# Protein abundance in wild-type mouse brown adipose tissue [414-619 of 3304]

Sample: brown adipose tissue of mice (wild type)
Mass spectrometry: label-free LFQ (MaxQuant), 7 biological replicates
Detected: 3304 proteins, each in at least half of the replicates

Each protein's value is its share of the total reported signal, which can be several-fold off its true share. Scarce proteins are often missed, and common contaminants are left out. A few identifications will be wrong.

Ubiquitin-like FUBI-ribosomal protein eS30 fusion protein (Fau) [P62862]: 0.043%, found in 6 of 7; Guanine nucleotide-binding protein G(s) subunit alpha isoforms short (Gnas) [P63094]: 0.042%; Tubulin beta-2A chain (Tubb2a) [Q7TMM9]: 0.042%; Small ribosomal subunit protein uS12 (Rps23) [P62267]: 0.042%; Cofilin-1 (Cfl1) [P18760]: 0.042%; Decorin (Dcn) [P28654]: 0.042%; Large ribosomal subunit protein uL14 (Rpl23) [P62830]: 0.042%; Protein S100-A13 (S100a13) [P97352]: 0.042%; Macrophage migration inhibitory factor (Mif) [P34884]: 0.042%; NAD(P)H-hydrate epimerase (Naxe) [Q8K4Z3]: 0.041%; Histone H2A.V (H2az2/H2az1) [Q3THW5]: 0.041%; ATP synthase peripheral stalk subunit OSCP, mitochondrial (Atp5po) [Q9DB20]: 0.041%; Flavin reductase (NADPH) (Blvrb) [Q923D2]: 0.041%; Parathymosin (Ptms) [Q9D0J8]: 0.041%; Bcl-2-like protein 13 (Bcl2l13) [P59017]: 0.041%; Alcohol dehydrogenase class-3 (Adh5) [P28474]: 0.041%; Small ribosomal subunit protein eS1 (Rps3a) [P97351]: 0.041%; NADPH--cytochrome P450 reductase (Por) [P37040]: 0.041%; Monocarboxylate transporter 1 (Slc16a1) [P53986]: 0.041%; Acidic leucine-rich nuclear phosphoprotein 32 family member A (Anp32a) [O35381]: 0.041%; Elongation factor 1-gamma (Eef1g) [Q9D8N0]: 0.041%; Clathrin heavy chain 1 (Cltc) [Q68FD5]: 0.041%; Endoplasmin (Hsp90b1) [P08113]: 0.041%.
Heat shock protein 75 kDa, mitochondrial (Trap1) [Q9CQN1]: 0.041%; Adenosine 5'-monophosphoramidase HINT1 (Hint1) [P70349]: 0.04%; Thioredoxin, mitochondrial (Txn2) [P97493]: 0.04%; Glyoxylate reductase/hydroxypyruvate reductase (Grhpr) [Q91Z53]: 0.04%; Protein LZIC (Lzic) [Q8K3C3]: 0.04%; Catenin alpha-1 (Ctnna1) [P26231]: 0.04%; Mitochondrial antiviral-signaling protein (Mavs) [Q8VCF0]: 0.04%; Small ribosomal subunit protein eS4 (Rps4x) [P62702]: 0.04%; Large ribosomal subunit protein eL15 (Rpl15) [Q9CZM2]: 0.04%; cAMP-dependent protein kinase catalytic subunit alpha (Prkaca) [P05132]: 0.04%; D-dopachrome decarboxylase (Ddt) [O35215]: 0.04%; Large ribosomal subunit protein uL29 (Rpl35) [Q6ZWV7]: 0.039%; NADH dehydrogenase [ubiquinone] 1 alpha subcomplex subunit 3 (Ndufa3) [Q9CQ91]: 0.039%; Acetyl-CoA carboxylase 2 (Acacb) [E9Q4Z2]: 0.039%; Protein NDRG2 (Ndrg2) [Q9QYG0]: 0.039%; Inorganic pyrophosphatase 2, mitochondrial (Ppa2) [Q91VM9]: 0.039%; Lon protease homolog, mitochondrial (Lonp1) [Q8CGK3]: 0.039%; Vesicle-associated membrane protein-associated protein B (Vapb) [Q9QY76]: 0.039%; Serpina1a protein (Serpina1b) [Q3KQQ4]: 0.039%; Sodium/potassium-transporting ATPase subunit alpha-2 (Atp1a2) [Q6PIE5]: 0.038%; Myosin-7 (Myh7) [Q91Z83]: 0.038%, found in 5 of 7; Ras-related protein Rap-1b (Rap1b) [Q99JI6]: 0.038%; 11-beta-hydroxysteroid dehydrogenase 1 (Hsd11b1) [P50172]: 0.038%.
ATP synthase subunit gamma (Atp5c1) [A2AKU9]: 0.038%; Large ribosomal subunit protein eL14 (Rpl14) [Q9CR57]: 0.038%; Mitochondrial import inner membrane translocase subunit TIM44 (Timm44) [O35857]: 0.038%; Prosaposin (Psap) [Q61207]: 0.038%; Dehydrogenase/reductase SDR family member 7 (Dhrs7) [Q9CXR1]: 0.038%; Regulator of microtubule dynamics protein 1 (Rmdn1) [Q9DCV4]: 0.038%; CD81 antigen (Cd81) [P35762]: 0.037%; Troponin C, skeletal muscle (Tnnc2) [P20801]: 0.037%, found in 5 of 7; CDGSH iron-sulfur domain-containing protein 3, mitochondrial (Cisd3) [B1AR13]: 0.037%; Large ribosomal subunit protein uL6 (Rpl9) [P51410]: 0.037%; Large ribosomal subunit protein uL18 (Rpl5) [P47962]: 0.037%; NADH-ubiquinone oxidoreductase chain 1 (Mtnd1) [P03888]: 0.037%; Adipocyte plasma membrane-associated protein (Apmap) [Q9D7N9]: 0.037%; Collagen alpha-3(VI) chain (Col6a3) [E9PWQ3]: 0.037%; Sideroflexin-1 (Sfxn1) [Q99JR1]: 0.037%; Flavin-containing monooxygenase 1 (Fmo1) [P50285]: 0.037%; Methylmalonyl-CoA epimerase, mitochondrial (Mcee) [Q9D1I5]: 0.037%; EH domain-containing protein 1 (Ehd1) [Q9WVK4]: 0.036%; Prostaglandin reductase-3 (Ptgr3) [Q8BGC4]: 0.036%; Creatine kinase B-type (Ckb) [Q04447]: 0.036%; Small ribosomal subunit protein eS26 (Rps26) [P62855]: 0.036%; Adenylate kinase isoenzyme 1 (Ak1) [Q9R0Y5]: 0.036%; Alpha-actinin-3 (Actn3) [O88990]: 0.036%.
Small ribosomal subunit protein eS25 (Rps25) [P62852]: 0.036%; Sarcoplasmic/endoplasmic reticulum calcium ATPase 2 (Atp2a2) [O55143]: 0.036%; Moesin (Msn) [P26041]: 0.036%; Purine nucleoside phosphorylase (Pnp) [P23492]: 0.036%; Spectrin beta chain, non-erythrocytic 1 (Sptbn1) [Q62261]: 0.036%; Phospholipid hydroperoxide glutathione peroxidase GPX4 (Gpx4) [O70325]: 0.035%; glutathione transferase (Gm20441) [G3UYJ7]: 0.035%; Enoyl-CoA hydratase domain-containing protein 3, mitochondrial (Echdc3) [Q9D7J9]: 0.035%; Prostaglandin reductase 2 (Ptgr2) [Q8VDQ1]: 0.035%; NADH:ubiquinone oxidoreductase core subunit V3 (Ndufv3) [Q3U422]: 0.035%; Transmembrane protein 143 (Tmem143) [Q8VD26]: 0.035%; Serum paraoxonase/lactonase 3 (Pon3) [Q62087]: 0.035%; Glutathione S-transferase kappa 1 (Gstk1) [Q9DCM2]: 0.035%; Haloacid dehalogenase-like hydrolase domain-containing protein 2 (Hdhd2) [Q3UGR5]: 0.035%; Complex I assembly factor ACAD9, mitochondrial (Acad9) [Q8JZN5]: 0.035%; Large ribosomal subunit protein uL22 (Rpl17) [Q9CPR4]: 0.035%; Regulator of microtubule dynamics protein 3 (Rmdn3) [Q3UJU9]: 0.035%; Serine hydrolase BPHL (Bphl) [Q8R164]: 0.034%; Transcription factor BTF3 homolog 4 (Btf3l4) [Q9CQH7]: 0.034%; Long-chain-fatty-acid--CoA ligase 5 (Acsl5) [Q8JZR0]: 0.034%; Large ribosomal subunit protein eL31 (Rpl31) [P62900]: 0.034%; Heterogeneous nuclear ribonucleoprotein U (Hnrnpu) [Q8VEK3]: 0.034%; GTP-binding nuclear protein Ran (Ran/Rasl2-9) [P62827]: 0.034%.
Dihydropyrimidinase-related protein 2 (Dpysl2) [O08553]: 0.034%; Poly(rC)-binding protein 1 (Pcbp1) [P60335]: 0.034%; NADH dehydrogenase [ubiquinone] 1 beta subcomplex subunit 1 (Ndufb1) [P0DN34]: 0.034%; Ras-related protein Rab-1A (Rab1a) [P62821]: 0.034%; Methanethiol oxidase (Selenbp1/Selenbp2) [P17563]: 0.033%; Acyl-CoA desaturase 1 (Scd1) [P13516]: 0.033%; Prostaglandin E synthase 2 (Ptges2) [Q8BWM0]: 0.033%; Transforming protein RhoA (Rhoa) [Q9QUI0]: 0.033%; FAST kinase domain-containing protein 4 (Tbrg4) [Q91YM4]: 0.033%; Immunity-related GTPase family M protein 3 (Igtp) [Q9DCE9]: 0.033%; Heat shock 70 kDa protein 4 (Hspa4) [Q61316]: 0.033%; Acetyl-coenzyme A synthetase 2-like, mitochondrial (Acss1) [Q99NB1]: 0.033%; Small ribosomal subunit protein eS6 (Rps6) [P62754]: 0.033%; Ras-related C3 botulinum toxin substrate 1 (Rac1/Rac3) [P63001]: 0.033%; Guanine nucleotide-binding protein G(I)/G(S)/G(O) subunit gamma-12 (Gng12) [Q9DAS9]: 0.033%; Aspartate aminotransferase, mitochondrial (Got2) [P05202]: 0.033%; ADP-ribosylation factor 1 (Arf1/Arf3) [P84078]: 0.033%; Prelamin-A/C (Lmna) [P48678]: 0.033%; 1-acyl-sn-glycerol-3-phosphate acyltransferase gamma (Agpat3) [Q9D517]: 0.033%; Ubiquitin-like modifier-activating enzyme 1 (Uba1) [Q02053]: 0.032%; Small ribosomal subunit protein eS24 (Rps24) [P62849]: 0.032%; Ras-related protein Rab-5C (Rab5c) [P35278]: 0.032%; Transthyretin (Ttr) [P07309]: 0.032%.
Bifunctional coenzyme A synthase (Coasy) [Q9DBL7]: 0.032%; Myosin-9 (Myh9) [Q8VDD5]: 0.032%; Reticulon-4 (Rtn4) [Q99P72]: 0.032%; MICOS complex subunit Mic26 (Apoo) [Q9DCZ4]: 0.032%; UTP--glucose-1-phosphate uridylyltransferase (Ugp2) [Q91ZJ5]: 0.032%; Talin-1 (Tln1) [P26039]: 0.032%; Ubiquinone biosynthesis O-methyltransferase, mitochondrial (Coq3) [Q8BMS4]: 0.032%; Large ribosomal subunit protein uL24 (Rpl26) [P61255]: 0.032%; NADH dehydrogenase [ubiquinone] 1 beta subcomplex subunit 2, mitochondrial (Ndufb2) [Q9CPU2]: 0.032%; aldose reductase (Akr1b10) [G5E895]: 0.032%; Large ribosomal subunit protein eL19 (Rpl19) [P84099]: 0.032%; Peptidyl-prolyl cis-trans isomerase F, mitochondrial (Ppif) [Q99KR7]: 0.031%; Ubiquinone biosynthesis monooxygenase COQ6, mitochondrial (Coq6) [Q8R1S0]: 0.031%; Large ribosomal subunit protein uL2 (Rpl8) [P62918]: 0.031%; Cytosolic 10-formyltetrahydrofolate dehydrogenase (Aldh1l1) [Q8R0Y6]: 0.031%; Glutaredoxin-3 (Glrx3) [Q9CQM9]: 0.031%; B-cell receptor-associated protein 31 (Bcap31) [Q61335]: 0.031%; Acyl-protein thioesterase 1 (Lypla1) [P97823]: 0.031%; Protein disulfide-isomerase A6 (Pdia6) [Q922R8]: 0.031%; T-complex protein 1 subunit zeta (Cct6a) [P80317]: 0.031%; Vitamin D-binding protein (Gc) [P21614]: 0.031%; Dynamin-like GTPase OPA1, mitochondrial (Opa1) [P58281]: 0.031%; Peptidyl-prolyl cis-trans isomerase FKBP1A (Fkbp1a) [P26883]: 0.031%.
Small ribosomal subunit protein uS11 (Rps14) [P62264]: 0.031%; ATP synthase F(0) complex subunit f, mitochondrial (Atp5mf) [P56135]: 0.031%; Acyl-CoA dehydrogenase family member 10 (Acad10) [Q8K370]: 0.03%; Large ribosomal subunit protein eL42 (Rpl36a) [P83882]: 0.03%; Plasma membrane calcium-transporting ATPase 1 (Atp2b1) [G5E829]: 0.03%; Protein S100-A6 (S100a6) [P14069]: 0.03%; Phosphoribosyl pyrophosphate synthase-associated protein 1 (Prpsap1) [Q9D0M1]: 0.03%, found in 6 of 7; Cell division control protein 42 homolog (Cdc42) [P60766]: 0.03%; Glycogen phosphorylase, brain form (Pygb) [Q8CI94]: 0.03%; von Willebrand factor A domain-containing protein 8 (Vwa8) [Q8CC88]: 0.03%; Oxaloacetate tautomerase Fahd2a, mitochondrial (Fahd2a) [Q3TC72]: 0.03%; Vinculin (Vcl) [Q64727]: 0.029%; UMP-CMP kinase (Cmpk1) [Q9DBP5]: 0.029%; Small ribosomal subunit protein eS17 (Rps17) [P63276]: 0.029%; Proteasome activator complex subunit 1 (Psme1) [P97371]: 0.029%; Thioredoxin reductase 2, mitochondrial (Txnrd2) [Q9JLT4]: 0.029%; Ras-related protein Rab-10 (Rab10) [P61027]: 0.029%; Perilipin-4 (Plin4) [O88492]: 0.029%; Serine/threonine-protein phosphatase 2A catalytic subunit alpha isoform (Ppp2ca) [P63330]: 0.029%; Proteasome subunit alpha type-2 (Psma2) [P49722]: 0.029%; Acetoacetyl-CoA synthetase (Aacs) [Q9D2R0]: 0.029%; Complement factor D (Cfd) [P03953]: 0.029%; Peptidyl-prolyl cis-trans isomerase FKBP2 (Fkbp2) [P45878]: 0.029%.
Patatin-like phospholipase domain-containing protein 2 (Pnpla2) [Q8BJ56]: 0.029%; Cysteine sulfinic acid decarboxylase (Csad) [Q9DBE0]: 0.028%; T-complex protein 1 subunit beta (Cct2) [P80314]: 0.028%; Very-long-chain enoyl-CoA reductase (Tecr) [Q9CY27]: 0.028%; Dolichyl-diphosphooligosaccharide--protein glycosyltransferase subunit 2 (Rpn2) [Q9DBG6]: 0.028%; Nuclear receptor-interacting protein 2 (Nrip2) [Q9JHR9]: 0.028%; Heterogeneous nuclear ribonucleoprotein H (Hnrnph1) [O35737]: 0.028%; Neutral amino acid transporter B(0) (Slc1a5) [P51912]: 0.028%; Serine/threonine-protein phosphatase PP1-alpha catalytic subunit (Ppp1ca) [P62137]: 0.028%; Kynurenine--oxoglutarate transaminase 3 (Kyat3) [Q71RI9]: 0.028%; Heterogeneous nuclear ribonucleoprotein A3 (Hnrnpa3) [Q8BG05]: 0.028%; Ras-related protein Rab-7a (Rab7a) [P51150]: 0.028%; Glutathione peroxidase 1 (Gpx1) [P11352]: 0.028%; 1-acylglycerol-3-phosphate O-acyltransferase ABHD5 (Abhd5) [Q9DBL9]: 0.027%; Glutaredoxin-related protein 5, mitochondrial (Glrx5) [Q80Y14]: 0.027%; Hemopexin (Hpx) [Q91X72]: 0.027%; Solute carrier family 2, facilitated glucose transporter member 4 (Slc2a4) [P14142]: 0.027%; Calnexin (Canx) [P35564]: 0.027%; Large ribosomal subunit protein eL20 (Rpl18a) [P62717]: 0.027%; Proteasome subunit alpha type-3 (Psma3) [O70435]: 0.027%; Small ribosomal subunit protein uS19 (Rps15) [P62843]: 0.027%; Glyoxalase domain-containing protein 4 (Glod4) [Q9CPV4]: 0.027%; Aspartate--tRNA ligase, cytoplasmic (Dars1) [Q922B2]: 0.027%.
Guanine nucleotide-binding protein G(I)/G(S)/G(T) subunit beta-1 (Gnb1) [P62874]: 0.027%; MICOS complex subunit MIC13 (Micos13) [Q8R404]: 0.027%; Troponin I, fast skeletal muscle (Tnni2) [P13412]: 0.026%, found in 5 of 7; Heterogeneous nuclear ribonucleoprotein D0 (Hnrnpd) [Q60668]: 0.026%; [Pyruvate dehydrogenase (acetyl-transferring)] kinase isozyme 2, mitochondrial (Pdk2) [Q9JK42]: 0.026%; Cysteine-rich protein 2 (Crip2) [Q9DCT8]: 0.026%; Cytochrome c oxidase copper chaperone (Cox17) [P56394]: 0.026%; Protein S100-B (S100b) [P50114]: 0.026%; ATP synthase F(0) complex subunit g, mitochondrial (Atp5mg) [Q9CPQ8]: 0.026%; Protein disulfide-isomerase (P4hb) [P09103]: 0.026%; Large ribosomal subunit protein eL29 (Rpl29) [P47915]: 0.026%; Prolargin (Prelp) [Q9JK53]: 0.026%; T-complex protein 1 subunit epsilon (Cct5) [P80316]: 0.026%; Diacylglycerol O-acyltransferase 1 (Dgat1) [Q9Z2A7]: 0.026%; Cofilin-2 (Cfl2) [P45591]: 0.026%; Mitochondrial import inner membrane translocase subunit TIM50 (Timm50) [Q9D880]: 0.026%; ADP-ribosylation factor 4 (Arf4) [P61750]: 0.026%; Ferroptosis suppressor protein 1 (Aifm2) [Q8BUE4]: 0.026%; Enoyl-CoA delta isomerase 2 (Eci2) [Q9WUR2]: 0.026%; Ras-related protein Rab-11B (Rab11b/Rab11a) [P46638]: 0.025%; Glutaryl-CoA dehydrogenase, mitochondrial (Gcdh) [Q60759]: 0.025%; F-actin-capping protein subunit alpha-2 (Capza2) [P47754]: 0.025%.